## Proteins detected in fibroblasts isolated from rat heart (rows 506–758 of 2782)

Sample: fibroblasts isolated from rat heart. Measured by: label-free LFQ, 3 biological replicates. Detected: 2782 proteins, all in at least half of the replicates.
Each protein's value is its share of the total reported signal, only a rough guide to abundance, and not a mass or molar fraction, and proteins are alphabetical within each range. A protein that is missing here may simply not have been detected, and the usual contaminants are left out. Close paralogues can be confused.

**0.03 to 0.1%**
Capzb, F-actin-capping protein subunit beta [Q5XI32]
Cbr1, Carbonyl reductase [NADPH] 1 [P47727]
Cse1l, Exportin-2 [D3ZPR0]
Dars1, Aspartate--tRNA ligase, cytoplasmic [P15178]
Eif2s2 [Q6P685]
Eif3c, Eukaryotic translation initiation factor 3 subunit C [B5DFC8]
Eif3l, Eukaryotic translation initiation factor 3 subunit L [G3V7G9]
Eif3m, Eukaryotic translation initiation factor 3 subunit M [D3ZAZ0]
Etf1, Eukaryotic peptide chain release factor subunit 1 [Q5U2Q7]
Fabp5, Fatty acid-binding protein 5 [P55053]
Flii, Protein flightless-1 homolog [Q5RKI5]
G3bp1, Ras GTPase-activating protein-binding protein 1 [D3ZYS7]
Glrx3, Glutaredoxin-3 [Q9JLZ1]
Hnrnpa1, Heterogeneous nuclear ribonucleoprotein A1 [P04256]
Hprt1, Hypoxanthine-guanine phosphoribosyltransferase [P27605]
Idh3a, Isocitrate dehydrogenase [NAD] subunit alpha, mitochondrial [Q99NA5]
Lman2, Lman2 protein [B0BNG3]
Lta4h, Leukotriene A-4 hydrolase [P30349]
Map1b, Microtubule-associated protein 1B [P15205]
Mcam, Cell surface glycoprotein MUC18 [Q9EPF2]
Mrc2, C-type mannose receptor 2 [Q4TU93]
Myh7, Myosin-7 [P02564]
Myl2, Myosin regulatory light chain 2, ventricular/cardiac muscle isoform [P08733]
Naca, Nascent polypeptide associated complex subunit alpha [M0R9L0]
Ndufs1, NADH-ubiquinone oxidoreductase 75 kDa subunit, mitochondrial [Q66HF1]
Niban2, Protein Niban 2 [B4F7E8]
Nucb1, Nucleobindin-1 [Q63083]
Pa2g4, Proliferation-associated protein 2G4 [Q6AYD3]
Psma5, Proteasome subunit alpha type-5 [P34064]
Psmb1, Proteasome subunit beta type-1 [P18421]
Psmb6, Proteasome subunit beta type-6 [P28073]
Psmc1, 26S proteasome regulatory subunit 4 [P62193]
Psmd13, 26S proteasome non-ATPase regulatory subunit 13 [B0BN93]
Psmd3 [Q5U2S7]
Psme1, Proteasome activator complex subunit 1 [Q63797]
Ptbp1, Polypyrimidine tract-binding protein 1 [Q00438]
Ptk7 [D3ZHG3]
Rbbp7, Histone-binding protein RBBP7 [Q71UF4]
Rpl27, Large ribosomal subunit protein eL27 [P61354]
Rpl31, Large ribosomal subunit protein eL31 [P62902]
Rps17, Small ribosomal subunit protein eS17 [P04644]
Rsu1, Ras suppressor protein 1 [D4A8F2]
Rtcb, RNA-splicing ligase RtcB homolog [Q6AYT3]
Rtraf, RNA transcription, translation and transport factor protein [F7EMB2]
Sdha, Succinate dehydrogenase [ubiquinone] flavoprotein subunit, mitochondrial [Q920L2]
Septin9, Septin 9 [F1LN75]
Ssr4, Translocon-associated protein subunit delta [Q07984]
Stt3a, Dolichyl-diphosphooligosaccharide--protein glycosyltransferase subunit STT3A [B4F7C9]
Tardbp [I6L9G6]
Tmed10, Transmembrane emp24 domain-containing protein 10 [Q63584]
Ubr4, E3 ubiquitin-protein ligase UBR4 [Q2TL32]

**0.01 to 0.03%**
Abce1, ATP binding cassette subfamily E member 1 [D3ZD23]
Acaca, Acetyl-CoA carboxylase 1 [P11497]
Acadvl, Very long-chain specific acyl-CoA dehydrogenase, mitochondrial [P45953]
Acat1, Acetyl-CoA acetyltransferase, mitochondrial [P17764]
Aco1, Cytoplasmic aconitate hydratase [Q63270]
Actr1b, Beta-centractin [B2RYJ7]
Adsl, Adenylosuccinate lyase [D3ZW08]
Ahcyl1, S-adenosylhomocysteine hydrolase-like protein 1 [B5DFN2]
Ahsa1, Activator of 90 kDa heat shock protein ATPase homolog 1 [B0BN63]
Aimp1, Aminoacyl tRNA synthetase complex-interacting multifunctional protein 1 [Q4G079]
Ak1, Adenylate kinase isoenzyme 1 [P39069]
Akap2, A-kinase anchor protein 2 [Q5U301]
Aldh16a1, Aldehyde dehydrogenase family 16 member A1 [Q3T1L0]
Aldh7a1, Alpha-aminoadipic semialdehyde dehydrogenase [Q64057]
Aldh9a1, 4-trimethylaminobutyraldehyde dehydrogenase [Q9JLJ3]
Anp32a, Acidic leucine-rich nuclear phosphoprotein 32 family member A [P49911]
Antxr1, Anthrax toxin receptor 1 [Q0PMD2]
Anxa11, Annexin [Q5XI77]
Anxa7, Annexin [Q6IRJ7]
Apex1, DNA repair nuclease/redox regulator APEX1 [P43138]
Aplp2, Amyloid beta precursor like protein 2 [P15943]
Arhgef1, Rho guanine nucleotide exchange factor 1 [Q9Z1I6]
Arpc4 [B2RZ72]
Atp5f1c, ATP synthase F(1) complex subunit gamma, mitochondrial [P35435]
Atp5pb, ATP synthase peripheral stalk subunit b, mitochondrial [P19511]
Atp5pd, ATP synthase peripheral stalk subunit d, mitochondrial [P31399]
Atp6v1b2, V-type proton ATPase subunit B, brain isoform [P62815]
Atp6v1e1, V-type proton ATPase subunit E 1 [Q6PCU2]
Cacybp, Calcyclin-binding protein [Q6AYK6]
Carhsp1, Calcium-regulated heat stable protein 1 [Q9WU49]
Cd81, CD81 antigen [Q62745]
Cdv3, Protein CDV3 homolog [Q5XIM5]
Cemip, hyaluronoglucosaminidase [D3ZWI0]
Cltb, Clathrin light chain B [P08082]
Cmpk1, UMP-CMP kinase [Q4KM73]
Cnbp, CCHC-type zinc finger nucleic acid binding protein [P62634]
Col11a1, Collagen alpha-1(XI) chain [P20909]
Col5a1, Collagen alpha-1(V) chain [Q9JI03]
Col5a2, Collagen type V alpha 2 chain [F1LQ00]
Colgalt1 [B1H282]
Copz1, Coatomer subunit zeta [D4A8T3]
Coro1b, Coronin-1B [O89046]
Cotl1, Coactosin-like protein [B0BNA5]
Crip2, Cysteine-rich protein 2 [P36201]
Crtap, Cartilage associated protein [A0A096MK61]
Ctsb, Cathepsin B [P00787]
Ctsd, Cathepsin D [P24268]
Cttn, Src substrate cortactin [Q66HL2]
Cyc1, Cytochrome c-1 [D3ZFQ8]
Cyfip1, Cytoplasmic FMR1-interacting protein [D4A8H8]
Cyp20a1, Cytochrome P450 20A1 [Q6P7D4]
Cyp51a1, Lanosterol 14-alpha demethylase [Q64654]
Dbnl, Drebrin-like protein [Q9JHL4]
Ddt, D-dopachrome decarboxylase [P80254]
Ddx39b, Spliceosome RNA helicase Ddx39b [Q63413]
Dlst, Dihydrolipoyllysine-residue succinyltransferase component of 2-oxoglutarate dehydrogenase complex, mitochondrial [Q01205]
Dmd, Dystrophin [P11530]
Dnajb11, DnaJ homolog subfamily B member 11 [Q6TUG0]
Dnm2, Dynamin-2 [P39052]
Dync1i2, Cytoplasmic dynein 1 intermediate chain 2 [Q62871]
Dync1li1, Cytoplasmic dynein 1 light intermediate chain 1 [Q9QXU8]
Dync1li2, Cytoplasmic dynein 1 light intermediate chain 2 [Q62698]
Dynlrb1, Dynein light chain roadblock-type 1 [P62628]
Ecpas, Ecm29 proteasome adaptor and scaffold [F1M446]
Eef1a2, Elongation factor 1-alpha 2 [P62632]
Eif1, Eukaryotic translation initiation factor 1 [B0K008]
Eif3b, Eukaryotic translation initiation factor 3 subunit B [Q4G061]
Eif3f, Eukaryotic translation initiation factor 3 subunit F [D4AC36]
Eif3g, Eukaryotic translation initiation factor 3 subunit G [Q5RK09]
Eif4g2 [F1LN59]
Eif4h, Eukaryotic translation initiation factor 4H [Q5XI72]
Eif5, Eukaryotic translation initiation factor 5 [Q07205]
Eng, Endoglin [M0RA19]
Enpp1, Ectonucleotide pyrophosphatase/phosphodiesterase family member 1 [Q924C3]
Epb41l2, Erythrocyte membrane protein band 4.1-like 2 [D3ZM69]
Esyt1, Extended synaptotagmin-1 [Q9Z1X1]
Exoc4, Exocyst complex component 4 [Q62824]
Fam120a, Family with sequence similarity 120 member A [D4AB03]
Fermt2, Fermitin family homolog 2 (Drosophila) [Q5XI19]
Fh, Fumarate hydratase, mitochondrial [P14408]
Fkbp10, peptidylprolyl isomerase [Q5U2V1]
Fstl1, Follistatin-related protein 1 [Q62632]
Galk1, Galactokinase [Q5RKH2]
Gfpt1, Glutamine--fructose-6-phosphate aminotransferase [isomerizing] 1 [P82808]
Gls, glutaminase [A0A0G2KAN7]
Gpc6, Glypican 6 [A0A096MJY1]
Gpx7, Glutathione peroxidase [D3ZQI1]
Hars1, Histidine--tRNA ligase, cytoplasmic [Q4QQV4]
Hnrnpa3, Heterogeneous nuclear ribonucleoprotein A3 [Q6URK4]
Hnrnpf, Heterogeneous nuclear ribonucleoprotein F [Q794E4]
Hsd17b4, Peroxisomal multifunctional enzyme type 2 [P97852]
Ide, Insulin-degrading enzyme [P35559]
Ikbip, Inhibitor of nuclear factor kappa-B kinase-interacting protein [Q5EAJ6]
Ilk, Scaffold protein ILK [Q99J82]
Impdh2, Inosine-5'-monophosphate dehydrogenase 2 [E9PU28]
Ipo9, Importin 9 [D4A857]
Itga1, Integrin alpha-1 [P18614]
Kars1, Lysine--tRNA ligase [Q5XIM7]
Khsrp, Far upstream element-binding protein 2 [Q99PF5]
Lamp2, Lysosome-associated membrane glycoprotein 2 [P17046]
Lmcd1, LIM and cysteine-rich domains protein 1 [Q6AYF2]
Lypla1, Acyl-protein thioesterase 1 [P70470]
Man2a1, Alpha-mannosidase 2 [P28494]
Maoa, Amine oxidase [flavin-containing] A [P21396]
Mapk1, Mitogen-activated protein kinase 1 [P63086]
Mtch2, Mitochondrial carrier 2 [A0A0G2K459]
Mthfd1, C-1-tetrahydrofolate synthase, cytoplasmic [P27653]
Mthfd1l, Monofunctional C1-tetrahydrofolate synthase, mitochondrial [B2GUZ3]
Mtpn, Myotrophin [P62775]
Mybpc3, Myosin-binding protein C, cardiac-type [P56741]
Nans, N-acetylneuraminate-9-phosphate synthase [B1WC26]
Nap1l4, Nucleosome assembly protein 1-like 4 [Q5U2Z3]
Ndufa10, NADH dehydrogenase [ubiquinone] 1 alpha subcomplex subunit 10, mitochondrial [Q561S0]
Ndufa4 [B2RZD6]
Ndufv1, NADH dehydrogenase [ubiquinone] flavoprotein 1, mitochondrial [Q5XIH3]
Ndufv2, NADH dehydrogenase [ubiquinone] flavoprotein 2, mitochondrial [P19234]
Nedd8, Ubiquitin-like protein NEDD8 [Q71UE8]
Nmt1, Glycylpeptide N-tetradecanoyltransferase 1 [Q8K1Q0]
Nqo1, NAD(P)H dehydrogenase [quinone] 1 [P05982]
Nsdhl, Sterol-4-alpha-carboxylate 3-dehydrogenase, decarboxylating [Q5PPL3]
Nudc, Nuclear migration protein nudC [Q63525]
Oxct1, Succinyl-CoA:3-ketoacid coenzyme A transferase 1, mitochondrial [B2GV06]
Pak2, Serine/threonine-protein kinase PAK 2 [Q64303]
Pam, Peptidylglycine alpha-amidating monooxygenase [P14925]
Parva, Alpha-parvin [Q9HB97]
Pbxip1, Pre-B-cell leukemia transcription factor-interacting protein 1 [A2VD12]
Pdcd5, Programmed cell death protein 5 [D4ADF5]
Pdhb, Pyruvate dehydrogenase E1 component subunit beta, mitochondrial [P49432]
Pdzrn3, E3 ubiquitin-protein ligase PDZRN3 [P68907]
Pgm3, Phosphoacetylglucosamine mutase [B2RYN0]
Pgrmc1, Membrane-associated progesterone receptor component 1 [P70580]
Plod1, Procollagen-lysine,2-oxoglutarate 5-dioxygenase 1 [Q63321]
Poglut3, Protein O-glucosyltransferase 3 [Q566E5]
Ppp1r14b, Protein phosphatase 1 regulatory subunit 14B [Q8K3F3]
Prmt1, Protein arginine N-methyltransferase 1 [Q63009]
Prps2, Ribose-phosphate pyrophosphokinase 2 [P09330]
Prrc1, Protein PRRC1 [Q3T1I4]
Psma6, Proteasome subunit alpha type-6 [P60901]
Psmb5, Proteasome subunit beta type-5 [P28075]
Psmd12, 26S proteasome non-ATPase regulatory subunit 12 [Q5XIC6]
Psmd5, 26S proteasome non-ATPase regulatory subunit 5 [G3V8G2]
Psmd6, 26S proteasome non-ATPase regulatory subunit 6 [Q6PCT9]
Ptges3, Prostaglandin E synthase 3 [P83868]
Qars1, Glutamine--tRNA ligase [Q66H61]
Rab14, Ras-related protein Rab-14 [P61107]
Rab5c, small monomeric GTPase [B0BNK1]
Rab6a, Ras-related protein Rab-6A [Q9WVB1]
Rac1, Ras-related C3 botulinum toxin substrate 1 [Q6RUV5]
Reep5, Receptor expression-enhancing protein 5 [B2RZ37]
Rhoa, Transforming protein RhoA [P61589]
Rpl13a, Large ribosomal subunit protein uL13 [P35427]
Rpl19, Large ribosomal subunit protein eL19 [P84100]
Rpl23, Large ribosomal subunit protein uL14 [P62832]
Rpl35, Large ribosomal subunit protein uL29 [P17078]
Rps15a, Small ribosomal subunit protein uS8 [P62246]
Rps24, Small ribosomal subunit protein eS24 [P62850]
Rps27, Small ribosomal subunit protein eS27 [Q71TY3]
Sacm1l, Phosphatidylinositol-3-phosphatase SAC1 [Q9ES21]
Scarb2, Lysosome membrane protein 2 [P27615]
Scpep1, Retinoid-inducible serine carboxypeptidase [Q920A6]
Sec22b, Vesicle-trafficking protein SEC22b [Q4KM74]
Sec23b, Protein transport protein SEC23 [D3ZCT7]
Sec24d, SEC24 homolog D, COPII coat complex component [G3V9S9]
Sec61a1, Protein transport protein Sec61 subunit alpha isoform 1 [P61621]
Septin8, Septin-8 [B0BNF1]
Sh3bgrl, SH3 domain-binding glutamic acid-rich-like protein [B5DFD8]
Sh3gl1, Endophilin-A2 [O35964]
Slc1a4, Amino acid transporter [Q76GL9]
Slc25a5, ADP/ATP translocase 2 [Q09073]
Slc7a5, Large neutral amino acids transporter small subunit 1 [Q63016]
Srl, Sarcalumenin [F1LWG8]
Srp68, Signal recognition particle subunit SRP68 [B2RYI2]
St13, Hsc70-interacting protein [P50503]
Stat3, Signal transducer and activator of transcription 3 [P52631]
Surf4, Surfeit locus protein 1 [Q7TP91]
Taldo1, Transaldolase [Q9EQS0]
Tbca, Tubulin-specific chaperone A [Q6PEC1]
Tfg, RCG52996, isoform CRA_a [Q6AYR1]
Tfrc, Transferrin receptor protein 1 [Q99376]
Tgfb1i1, Transforming growth factor beta-1-induced transcript 1 protein [Q99PD6]
Tgfb3, Transforming growth factor beta-3 proprotein [Q07258]
Tm9sf3, Transmembrane 9 superfamily member [D3ZUD8]
Tmed9, Transmembrane emp24 domain-containing protein 9 [Q5I0E7]
Tmem43, Transmembrane protein 43 [Q5XIP9]
Tmpo, Lamina-associated polypeptide 2, isoform beta [Q62733]
Tnpo1, Transportin-1 [F1LQP9]
Trap1, Heat shock protein 75 kDa, mitochondrial [Q5XHZ0]
Tsn, Translin [Q71SY3]
Tubb3, Tubulin beta-3 chain [Q4QRB4]
Txnrd1, Thioredoxin reductase 1, cytoplasmic [O89049]
Uap1, UDP-N-acetylglucosamine pyrophosphorylase 1 [D3ZF39]
Uap1l1, UDP-N-acetylhexosamine pyrophosphorylase-like protein 1 [B5DEH4]
Ubap2l [E9PTR4]
Ube2d3/Ube2d2, Ubiquitin-conjugating enzyme E2 D3 [P61078]
Ube2k, Ubiquitin-conjugating enzyme E2K [D3ZXS8]
Ugp2, UTP--glucose-1-phosphate uridylyltransferase [Q4V8I9]
Unc5b, Netrin receptor UNC5B [O08722]
Uqcrfs1, Cytochrome b-c1 complex subunit Rieske, mitochondrial [P20788]
Usp14, Ubiquitin carboxyl-terminal hydrolase [A0A0G2JVV5]
Vdac3, Non-selective voltage-gated ion channel VDAC3 [Q9R1Z0]
Vnn1, Pantetheinase [Q4KLZ0]
Xpo1, Exportin-1 [Q80U96]